**RAB43 Ras-related protein Rab-43 in Homo sapiens (entries 1 to 206 of 412)**

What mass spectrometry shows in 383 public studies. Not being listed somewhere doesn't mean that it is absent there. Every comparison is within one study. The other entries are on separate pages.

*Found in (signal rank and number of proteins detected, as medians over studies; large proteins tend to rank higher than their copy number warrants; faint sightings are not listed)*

• temporal lobe: #65 of 3800 (1 study)
• parietal cortex: #89 of 3700 (1 study)
• occipital cortex: #94 of 3800 (1 study)
• gingival epithelial cells: #100 of 1100 (1 study)
• medulla oblongata: #180 of 2900 (1 study)
• placenta: #200 of 2500 (1 study)
• endometrium: #260 of 4000 (1 study)
• adrenal gland: #260 of 3600 (1 study)
• appendix: #320 of 2000 (1 study)
• seminal vesicle: #360 of 1800 (1 study)
• tonsil: #420 of 2200 (1 study)
• vertebra: #740 of 5700 (1 study)
• anus: #500 of 2600 (1 study)
• skull: #800 of 5100 (1 study)
• vertebra bone marrow: #860 of 5400 (1 study)
• pelvis bone marrow: #980 of 5500 (1 study)
• pelvis: #1000 of 5400 (1 study)
• iPSC-derived neural stem cells (Homo sapiens with Zika virus): #540 of 1500 (1 study)
• induced hepatocytes: #1100 of 5900 (1 study)
• ovary: #910 of 3600 (2 studies, 150 to 1700)
• iPSC-derived neural stem cells (Homo sapiens with Dengue virus): #600 of 1500 (1 study)
• CD4+ CAR-T cells: #1100 of 5100 (1 study)
• blood neutrophils: #1000 of 3800 (9 studies, middle half 920 to 1500)
• WM239A cells: #1400 of 7200 (1 study)
• liver spheroids: #1400 of 5900 (1 study)
• neutrophils: #1000 of 3200 (3 studies, 900 to 1300)
• head and neck squamous cell carcinoma tumor: #1700 of 9200 (1 study)
• hepatic progenitor cells: #1100 of 3400 (1 study)
• Huh7 cells (Homo sapiens with SARS coronavirus): #1500 of 6500 (1 study)
• iPSC-derived astrocytes: #1600 of 6900 (2 studies, 410 to 2800)
• low-grade serous ovarian cancer cells: #1200 of 3400 (1 study)
• MDA-MB-415 cells: #1300 of 4000 (1 study)
• ChiPS4 cells: #1300 of 3900 (1 study)
• hepatocyte-like cells: #1200 of 3300 (1 study)
• SU.86.86 cells: #1900 of 7900 (1 study)
• iPSC-derived neural stem cells: #840 of 1500 (1 study)
• sputum: #1000 of 2200 (2 studies, 460 to 1600)
• myotubes: #1500 of 4800 (1 study)
• cancer-associated fibroblasts: #1800 of 6700 (2 studies, 340 to 3400)
• chorionic villi: #880 of 1500 (1 study)
• jejunal enteroids: #1900 of 6700 (1 study)
• iPSC-derived macrophages: #1900 of 7200 (2 studies, 1200 to 2700)
• Huh7 cells (Homo sapiens with MERS coronavirus): #1900 of 6900 (1 study)
• CD8+ CAR-T cells: #1900 of 6400 (1 study)
• CD4+ T cells: #2000 of 7700 (2 studies, 1200 to 2900)
• umbilical vein endothelial cells: #1800 of 6200 (2 studies, 650 to 3000)
• hESC-derived organoids: #2000 of 7200 (1 study)
• blastocyst: #1800 of 5800 (1 study)
• MCF7-TR cells: #1300 of 3100 (1 study)
• hepatocytes: #1700 of 4800 (4 studies, 1400 to 3000)
• liver metastasis: #2100 of 7000 (1 study)
• urinary bladder: #980 of 1600 (1 study)
• colon: #1700 of 4400 (4 studies, 300 to 3000)
• SW480 cells: #2200 of 7400 (6 studies, 700 to 5000)
• MRC-5 cells: #2000 of 5900 (1 study)
• H441 cells: #2200 of 7600 (3 studies, 1700 to 2800)
• CuFi-5 cells: #1600 of 3700 (1 study)
• semen: #1100 of 1800 (1 study)
• BT-20 cells: #2000 of 6000 (2 studies, 2000 to 2100)
• HFF-1 cells: #2100 of 6500 (2 studies, 270 to 4000)
• bronchoalveolar lavage fluid: #1800 of 4600 (1 study)
• MRC-5 cells (Homo sapiens with Simian adenovirus Y25 with Severe acute respiratory syndrome coronavirus 2): #2100 of 5900 (1 study)
• skull bone marrow: #1800 of 4300 (1 study)
• Huh7 cells: #2300 of 7500 (8 studies, middle half 2000 to 2700)
• A431 cells: #2400 of 8000 (2 studies, 2100 to 2700)
• Huh7 cells (Homo sapiens with Severe acute respiratory syndrome coronavirus 2): #2400 of 7600 (1 study)
• OVCAR-3 cells: #2600 of 8700 (2 studies, 1700 to 3600)
• decidua: #1300 of 1900 (1 study)
• primary hepatocytes: #2100 of 5400 (2 studies, 2000 to 2300)
• OV231 cells: #2500 of 7200 (1 study)
• iPSC-derived neurons: #2200 of 5700 (2 studies, 1200 to 3200)
• N/TERT-1 keratinocytes: #2500 of 6900 (1 study)
• low-density neutrophils: #1700 of 3200 (1 study)
• KYSE-270 cells: #2700 of 8300 (1 study)
• liver: #2100 of 4800 (14 studies, middle half 1800 to 2500)
• trophectoderm-like cells: #2900 of 8600 (1 study)
• chronic lymphocytic leukemia cells: #1800 of 3400 (2 studies, 1800 to 1900)
• colon goblet cells: #2600 of 6800 (1 study)
• Hs 578T cells: #2400 of 5800 (1 study)
• placenta barrier model: #2600 of 7000 (1 study)
• keratinocytes: #2100 of 4500 (2 studies, 1700 to 2500)
• bile duct: #2200 of 4600 (1 study)
• HPAC cells: #2500 of 6100 (1 study)
• naive T cells: #2400 of 5400 (1 study)
• NCI-H660 cells: #3200 of 9500 (1 study)
• mature monocyte-derived dendritic cells (Homo sapiens with human herpesvirus 2): #2000 of 3800 (1 study)
• MKN45 cells: #1600 of 2400 (1 study)
• glioblastoma stem cells: #1600 of 2500 (1 study)
• IMR-90 cells: #2900 of 7500 (1 study)
• LS1034 cells: #3000 of 7900 (1 study)
• macrophages: #2000 of 3600 (2 studies, 1900 to 2200)
• A375 cells: #3100 of 8600 (2 studies, 1300 to 4900)
• kidney: #1900 of 3000 (1 study)
• RCC4 cells: #2700 of 6300 (1 study)
• pancreatic stroma: #2500 of 5300 (1 study)
• breast tumor: #2800 of 6700 (1 study)
• DLD-1 cells: #3300 of 8900 (3 studies, 3100 to 4500)
• intermediate monocytes: #2200 of 4100 (1 study)
• Jurkat cells: #3000 of 7500 (9 studies, middle half 2600 to 3800)
• monocyte-derived mature dendritic cells (Homo sapiens with Human alphaherpesvirus 2): #2200 of 3900 (1 study)
• jejunal enterocytes: #2800 of 6200 (1 study)
• mobilized peripheral blood CD34+ cells: #3300 of 8300 (1 study)
• MCF10A cells: #3100 of 7400 (3 studies, 1700 to 3600)
• peripheral blood mononuclear cells: #2800 of 6100 (4 studies, 1700 to 3800)
• T cells: #2500 of 4800 (4 studies, 580 to 2900)
• SK-MEL-28 cells: #3800 of 11000 (1 study)
• Calu-3 cells (Homo sapiens with Severe acute respiratory syndrome coronavirus 2): #3200 of 7400 (3 studies, 3200 to 4700)
• monocyte-derived mature dendritic cells (Homo sapiens with Human alphaherpesvirus 1): #2300 of 3900 (1 study)
• K029A cells: #3000 of 6600 (1 study)
• NCI-H292 cells: #2900 of 6000 (1 study)
• brain microvascular endothelial cells: #3000 of 6500 (2 studies, 2700 to 3400)
• pancreatic stellate cells: #2400 of 4200 (1 study)
• kidney tubular epithelial cells: #3700 of 9200 (1 study)
• OE19 cells: #2200 of 3200 (1 study)
• prostate cancer organoids: #3200 of 7100 (1 study)
• embryonic stem cells: #3500 of 8100 (4 studies, 2000 to 5500)
• NCI-H1975 cells: #2900 of 5500 (2 studies, 1800 to 3900)
• microglia: #3300 of 7200 (1 study)
• thymus: #2100 of 3100 (1 study)
• monocyte-derived macrophages: #2900 of 5700 (4 studies, 2600 to 3600)
• granulosa cells: #2600 of 4600 (3 studies, 2300 to 2900)
• melanoma: #3300 of 7400 (2 studies, 1900 to 4800)
• MCF-7 cells: #3300 of 7200 (13 studies, middle half 2300 to 4100)
• SiHa cells (Homo sapiens with Human papillomavirus type 16): #2400 of 3900 (1 study)
• Caco-2 cells: #3300 of 7100 (2 studies, 2800 to 3800)
• HT-29 cells: #3600 of 8300 (4 studies, 2400 to 5100)
• MDA-MB-231 cells: #3600 of 8500 (6 studies, 900 to 5300)
• A673 cells: #3000 of 5900 (2 studies, 2500 to 3600)
• HepG2 cells: #3400 of 7400 (14 studies, middle half 2700 to 4300)
• bronchial epithelial cells (Homo sapiens with Severe acute respiratory syndrome coronavirus 2): #2900 of 5400 (1 study)
• astrocytes (Homo sapiens with Human immunodeficiency virus 1 with Severe acute respiratory syndrome coronavirus 2): #3000 of 5600 (1 study)
• astrocytes: #3000 of 5600 (1 study)
• astrocytes (Homo sapiens with Severe acute respiratory syndrome coronavirus 2): #3000 of 5600 (1 study)
• monocyte-derived mature dendritic cells: #2500 of 3900 (1 study)
• PEO1 cells: #3200 of 6300 (1 study)
• exocrine pancreas parenchyma: #3100 of 5900 (1 study)
• colorectal cancer organoids: #3300 of 6300 (2 studies, 2700 to 3800)
• leukemic stem/progenitor cells: #3600 of 7800 (1 study)
• embryoid bodies: #4000 of 9500 (1 study)
• HCC1937 cells: #2600 of 4100 (1 study)
• anterior lens capsule: #3100 of 5500 (1 study)
• intracellular in epithelial cells (Pseudomonas aeruginosa with Homo sapiens): #2700 of 4200 (1 study)
• cancer cell lines: #3400 of 6600 (1 study)
• MIA PaCa-2 cells: #3500 of 6800 (5 studies, 2700 to 4000)
• limbal epithelial stem cells: #2700 of 4100 (1 study)
• bladder cancer cell lines: #3000 of 4900 (1 study)
• jejunal mucosa: #3400 of 6400 (1 study)
• SK-MEL-2 cells: #3800 of 8000 (1 study)
• SKOV3-IP1 cells: #3400 of 6300 (1 study)
• fibroblasts: #3700 of 7300 (3 studies, 340 to 5000)
• diffuse intrinsic pontine glioma cells: #2700 of 4100 (1 study)
• breast: #3300 of 5900 (1 study)
• PC-3 cells: #3600 of 6900 (5 studies, 1600 to 4800)
• induced pluripotent stem cells: #3800 of 7700 (12 studies, middle half 3000 to 4200)
• SUM159PT cells: #3200 of 5500 (1 study)
• Calu-3 cells: #3700 of 7400 (2 studies, 2800 to 4600)
• pancreatic duct-like organoids: #2800 of 4200 (1 study)
• Ramos cells: #3600 of 6700 (2 studies, 3200 to 3900)
• HUVEC: #4000 of 8500 (3 studies, 3800 to 4900)
• Caco-2 cells (Homo sapiens with Severe acute respiratory syndrome coronavirus 2): #3700 of 7400 (1 study)
• MV4-11 cells: #3700 of 7400 (3 studies, 2800 to 4500)
• T24 cells: #3800 of 7700 (2 studies, 3700 to 4000)
• MM.1S cells: #3600 of 6800 (5 studies, 3100 to 4400)
• lymphoma cell lines: #4200 of 9100 (1 study)
• transplanted colon organoids: #3600 of 6700 (1 study)
• iPSC-derived astrocytes (Homo sapiens with JC polyomavirus): #3800 of 7600 (1 study)
• gastric cancer cell lines: #3800 of 7500 (1 study)
• dermal microvascular endothelial cells: #3500 of 6500 (1 study)
• lung: #3400 of 5800 (5 studies, 370 to 5000)
• thoracic aorta: #3700 of 6800 (1 study)
• bronchial epithelial cells: #3300 of 5500 (1 study)
• SEM cells: #4000 of 8100 (1 study)
• proximal tubular epithelial cells: #3600 of 6400 (1 study)
• soleus muscle: #3400 of 5800 (1 study)
• iPSC-derived endothelial cells: #3700 of 6700 (1 study)
• LS180 cells: #4700 of 11000 (1 study)
• ovarian tumor: #4000 of 8100 (2 studies, 3200 to 4900)
• PSN1 cells: #4200 of 8900 (1 study)
• giant cell tumor of bone cells: #3800 of 7000 (1 study)
• bronchial epithelial cells (Homo sapiens with Severe acute respiratory syndrome-related coronavirus): #3300 of 5400 (1 study)
• renal proximal tubular epithelial cells (Homo sapiens with BK polyomavirus): #3900 of 7500 (1 study)
• TIG-3 cells: #3700 of 6700 (1 study)
• osteoblasts: #3800 of 7100 (1 study)
• fibroblasts (Homo sapiens with Human betaherpesvirus 5): #3800 of 6900 (1 study)
• THP-1 macrophages: #3400 of 5500 (2 studies, 3000 to 3800)
• iPSC-derived cardioids: #3100 of 4600 (1 study)
• renal proximal tubular epithelial cells: #4000 of 7500 (1 study)
• SH-SY5Y cells: #4400 of 8900 (4 studies, 1100 to 5800)
• GSC456 glioblastoma stem cells: #3900 of 7000 (1 study)
• memory T cells: #3500 of 5500 (1 study)
• liver endothelial cells: #4300 of 8400 (1 study)
• dermal fibroblasts: #3800 of 6400 (3 studies, 3200 to 4000)
• pancreas: #3800 of 6300 (2 studies, 3400 to 4100)
• NALM-6 cells: #4300 of 8100 (1 study)
• TT cells: #4300 of 8100 (1 study)
• 2-cell embryo: #3700 of 6100 (1 study)
• synovial membrane: #4000 of 7000 (1 study)
• LNCaP cells: #4200 of 7700 (2 studies, 3800 to 4500)
• bone marrow mesenchymal stem cells: #4000 of 7100 (1 study)
• 22Rv1 cells: #3900 of 6700 (3 studies, 3200 to 4400)
• 293T cells: #4100 of 7600 (1 study)
• foreskin fibroblasts: #4500 of 9000 (1 study)
• LS174T cells: #3700 of 6000 (1 study)
• 293T cells (Homo sapiens with Severe acute respiratory syndrome coronavirus 2): #4200 of 7600 (1 study)
• Panc-1 cells: #4100 of 7100 (4 studies, 460 to 5600)
• NT2-D1 cells: #3400 of 4800 (1 study)